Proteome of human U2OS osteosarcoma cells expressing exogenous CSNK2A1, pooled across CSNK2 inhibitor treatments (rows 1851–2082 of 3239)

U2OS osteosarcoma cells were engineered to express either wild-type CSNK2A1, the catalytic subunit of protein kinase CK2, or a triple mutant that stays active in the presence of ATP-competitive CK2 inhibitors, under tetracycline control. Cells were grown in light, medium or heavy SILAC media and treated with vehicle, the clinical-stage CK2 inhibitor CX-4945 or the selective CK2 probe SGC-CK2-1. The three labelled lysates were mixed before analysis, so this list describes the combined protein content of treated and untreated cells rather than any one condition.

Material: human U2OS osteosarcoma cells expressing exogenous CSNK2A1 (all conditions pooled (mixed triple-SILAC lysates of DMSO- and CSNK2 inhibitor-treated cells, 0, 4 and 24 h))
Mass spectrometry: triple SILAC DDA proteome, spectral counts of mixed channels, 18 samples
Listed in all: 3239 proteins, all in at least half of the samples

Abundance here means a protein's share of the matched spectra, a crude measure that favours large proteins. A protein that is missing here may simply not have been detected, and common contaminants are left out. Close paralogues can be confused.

RTCA [O00442]: 77 ppm
UBE2M [P61081]: 77 ppm
GNL1 [P36915]: 77 ppm
TSFM [P43897]: 77 ppm
MRPL37 [Q9BZE1]: 77 ppm
CHAMP1 [Q96JM3]: 77 ppm
VPS4A [Q9UN37]: 77 ppm
SLAIN2 [Q9P270]: 77 ppm
EXOSC9 [Q06265]: 77 ppm
EPS8L2 [Q9H6S3]: 77 ppm
CHMP4B [Q9H444]: 76 ppm
SMYD5 [Q6GMV2]: 76 ppm
PUM1 [Q14671]: 76 ppm
SEC11A [P67812]: 76 ppm
STX7 [O15400]: 76 ppm
WDHD1 [O75717]: 76 ppm
ANKRD17 [O75179]: 76 ppm
PUS1 [Q9Y606]: 76 ppm
MRPS2 [Q9Y399]: 75 ppm
TFIP11 [Q9UBB9]: 75 ppm
NDUFV1 [P49821]: 75 ppm
NDUFA12 [Q9UI09]: 75 ppm
PLIN2 [Q99541]: 75 ppm
TRIO [O75962]: 75 ppm
NUDT2 [P50583]: 75 ppm
FAM98A [Q8NCA5]: 75 ppm
DECR1 [Q16698]: 74 ppm
RBBP7 [Q16576]: 74 ppm
NUFIP2 [Q7Z417]: 74 ppm
GSK3B [P49841]: 74 ppm
ARL6IP1 [Q15041]: 74 ppm
MRPL13 [Q9BYD1]: 74 ppm
PRPSAP1 [Q14558]: 74 ppm
NOL10 [Q9BSC4]: 74 ppm
STAG2 [Q8N3U4]: 74 ppm
AAR2 [Q9Y312]: 74 ppm
POFUT1 [Q9H488]: 74 ppm
CTBP1 [Q13363]: 74 ppm
CWC27 [Q6UX04]: 73 ppm
TP53RK [Q96S44]: 73 ppm
HDHD2 [Q9H0R4]: 73 ppm
CSK/MATK [P41240]: 73 ppm
THOC3 [Q96J01]: 73 ppm
STRN [O43815]: 73 ppm
RBX1 [P62877]: 73 ppm
LMAN1 [P49257]: 73 ppm
MRPL12 [P52815]: 72 ppm
VMP1 [Q96GC9]: 72 ppm
GABPA [Q06546]: 72 ppm
RPL38 [P63173]: 72 ppm
YTHDF3 [Q7Z739]: 72 ppm
TSEN15 [Q8WW01]: 72 ppm
PSMD10 [O75832]: 72 ppm
IDH2 [P48735]: 72 ppm
CALM1/CALM2/CALM3 [P0DP23]: 72 ppm
ZFPL1 [O95159]: 72 ppm
PLOD3 [O60568]: 72 ppm
MOB4 [Q9Y3A3]: 72 ppm
RBM22 [Q9NW64]: 72 ppm
RPL7L1 [Q6DKI1]: 72 ppm
DDRGK1 [Q96HY6]: 72 ppm
LARP7 [Q4G0J3]: 72 ppm
TMED5 [Q9Y3A6]: 72 ppm
UPF2 [Q9HAU5]: 71 ppm
LUC7L2 [Q9Y383]: 71 ppm
CDA [P32320]: 71 ppm
TPRKB [Q9Y3C4]: 71 ppm
ITGAV [P06756]: 71 ppm
BCAM [P50895]: 71 ppm
GAMT [Q14353]: 71 ppm
IWS1 [Q96ST2]: 71 ppm
SAP30BP [Q9UHR5]: 71 ppm
BLMH [Q13867]: 70 ppm
ATP6V1H [Q9UI12]: 70 ppm
NFU1 [Q9UMS0]: 70 ppm
VKORC1L1 [Q8N0U8]: 70 ppm
ANXA3 [P12429]: 70 ppm
MTX2 [O75431]: 70 ppm
SLC39A14 [Q15043]: 70 ppm
RBM28 [Q9NW13]: 70 ppm
TMED2 [Q15363]: 70 ppm
FOXL2/FOXK1 [P58012]: 70 ppm
MRPS25 [P82663]: 70 ppm
TMEM126A [Q9H061]: 70 ppm
GCLC [P48506]: 70 ppm
CROCC [Q5TZA2]: 70 ppm
UTP20 [O75691]: 70 ppm
AAAS [Q9NRG9]: 70 ppm
PGM3 [O95394]: 70 ppm
SLC12A2 [P55011]: 70 ppm
IFT25 [Q9Y547]: 70 ppm
AP3D1 [O14617]: 69 ppm
PEX19 [P40855]: 69 ppm
EPS15 [P42566]: 69 ppm
TUBGCP2 [Q9BSJ2]: 69 ppm
DOCK7 [Q96N67]: 68 ppm
PDLIM5 [Q96HC4]: 68 ppm
PGP [A6NDG6]: 68 ppm
BID [P55957]: 68 ppm
HNRNPLL [Q8WVV9]: 68 ppm
GCSH [P23434]: 68 ppm
RACGAP1 [Q9H0H5]: 68 ppm
YTHDF1 [Q9BYJ9]: 68 ppm
TXNDC9 [O14530]: 68 ppm
SMAD9/SMAD3/SMAD2 [O15198]: 68 ppm
FAH [P16930]: 68 ppm
SMARCD3/SMARCD2 [Q6STE5]: 67 ppm
FAM114A2 [Q9NRY5]: 67 ppm
NUCB2 [P80303]: 67 ppm
CPSF2 [Q9P2I0]: 67 ppm
HTATIP2 [Q9BUP3]: 67 ppm
COQ9 [O75208]: 67 ppm
SWAP70 [Q9UH65]: 66 ppm
PLOD1 [Q02809]: 66 ppm
UBE2T [Q9NPD8]: 66 ppm
NLE1 [Q9NVX2]: 66 ppm
TBL1XR1 [Q9BZK7]: 66 ppm
NKRF [O15226]: 66 ppm
ACTR10 [Q9NZ32]: 66 ppm
TRIP12 [Q14669]: 66 ppm
MICALL1 [Q8N3F8]: 66 ppm
LRWD1 [Q9UFC0]: 66 ppm
SH3BGRL3 [Q9H299]: 66 ppm
P3H1 [Q32P28]: 66 ppm
GNA13 [Q14344]: 65 ppm
EHD2 [Q9NZN4]: 65 ppm
AGL [P35573]: 65 ppm
PPIL1 [Q9Y3C6]: 65 ppm
MDK [P21741]: 65 ppm
ARHGEF2 [Q92974]: 65 ppm
RPP30 [P78346]: 65 ppm
SLC2A3/SLC2A14 [P11169]: 65 ppm
MAPK8 [P45983]: 65 ppm
LACTB [P83111]: 65 ppm
UBE2E2 [Q96LR5]: 64 ppm
SEC63 [Q9UGP8]: 64 ppm
ATG7 [O95352]: 64 ppm
SPAG5 [Q96R06]: 64 ppm
RBM12B [Q8IXT5]: 64 ppm
FKBP2 [P26885]: 64 ppm
UTP25 [Q68CQ4]: 64 ppm
ZNF428 [Q96B54]: 64 ppm
RER1 [O15258]: 64 ppm
NMD3 [Q96D46]: 64 ppm
NUP88 [Q99567]: 64 ppm
DYNC1LI2 [O43237]: 64 ppm
SKIC8 [Q9GZS3]: 64 ppm
GTF2I [P78347]: 64 ppm
SARNP [P82979]: 64 ppm
TBL2 [Q9Y4P3]: 64 ppm
ZPR1 [O75312]: 63 ppm
AK6 [Q9Y3D8]: 63 ppm
PLEKHA5 [Q9HAU0]: 63 ppm
HTT [P42858]: 63 ppm
PTGR2 [Q8N8N7]: 63 ppm
PRPF31 [Q8WWY3]: 63 ppm
VAMP1/VAMP2/VAMP3 [P23763]: 63 ppm
SEC61B [P60468]: 63 ppm
SEPTIN8 [Q92599]: 63 ppm
RAB38/RAB32 [P57729]: 63 ppm
CD81 [P60033]: 63 ppm
GINS4 [Q9BRT9]: 63 ppm
MRPL3 [P09001]: 63 ppm
PPIL3 [Q9H2H8]: 63 ppm
MAVS [Q7Z434]: 62 ppm
PPM1F [P49593]: 62 ppm
ZMIZ1 [Q9ULJ6]: 62 ppm
GNE [Q9Y223]: 62 ppm
GNA14/GNA11/GNAQ [O95837]: 62 ppm
BANF1 [O75531]: 62 ppm
TIMM17B [O60830]: 62 ppm
PTBP2 [Q9UKA9]: 62 ppm
RAB21 [Q9UL25]: 62 ppm
DAD1 [P61803]: 62 ppm
MCCC2 [Q9HCC0]: 62 ppm
TBC1D13 [Q9NVG8]: 62 ppm
SUCLA2 [Q9P2R7]: 62 ppm
MTDH [Q86UE4]: 61 ppm
AAGAB [Q6PD74]: 61 ppm
BLM [P54132]: 61 ppm
PITHD1 [Q9GZP4]: 61 ppm
KDM1A [O60341]: 61 ppm
ECHDC1 [Q9NTX5]: 61 ppm
SAMHD1 [Q9Y3Z3]: 61 ppm
SUMO1P1/SUMO1 [G2XKQ0]: 61 ppm
FMNL1 [O95466]: 61 ppm
HSBP1 [O75506]: 61 ppm
PCBD1 [P61457]: 61 ppm
POLR2H [P52434]: 61 ppm
MAP3K20 [Q9NYL2]: 61 ppm
SNRPGP15/SNRPG [A8MWD9]: 61 ppm
PLCG1 [P19174]: 60 ppm
WDR75 [Q8IWA0]: 60 ppm
TMX2 [Q9Y320]: 60 ppm
TRMT5 [Q32P41]: 60 ppm
TPX2 [Q9ULW0]: 60 ppm
CPSF4 [O95639]: 60 ppm
MBD3 [O95983]: 60 ppm
MELTF [P08582]: 60 ppm
SPCS3 [P61009]: 60 ppm
ACOX1 [Q15067]: 60 ppm
EIF3J [O75822]: 59 ppm
DCXR [Q7Z4W1]: 59 ppm
HINT2 [Q9BX68]: 59 ppm
GPX1 [P07203]: 59 ppm
NAPG [Q99747]: 59 ppm
JMJD6 [Q6NYC1]: 59 ppm
ITGA5 [P08648]: 59 ppm
HIKESHI [Q53FT3]: 59 ppm
CPSF7 [Q8N684]: 59 ppm
LSM8 [O95777]: 59 ppm
ZC3HAV1L [Q96H79]: 59 ppm
GTPBP1 [O00178]: 59 ppm
PSME4 [Q14997]: 59 ppm
POLR1E [Q9GZS1]: 59 ppm
CHTF18 [Q8WVB6]: 59 ppm
UBE4B [O95155]: 59 ppm
RB1 [P06400]: 59 ppm
GALK1 [P51570]: 59 ppm
CPT2 [P23786]: 58 ppm
DHRS4L1/DHRS4L2/DHRS4 [P0CG22]: 58 ppm
GYG1 [P46976]: 58 ppm
PHLDB1 [Q86UU1]: 58 ppm
CAP2 [P40123]: 58 ppm
IRGQ [Q8WZA9]: 58 ppm
SYPL1 [Q16563]: 58 ppm
PIN1P1/PIN1 [O15428]: 58 ppm
PSMD9 [O00233]: 58 ppm
AFG2A [Q8NB90]: 58 ppm
SLC25A4 [P12235]: 58 ppm
EIF1AY/EIF1AX [O14602]: 58 ppm
NOL11 [Q9H8H0]: 58 ppm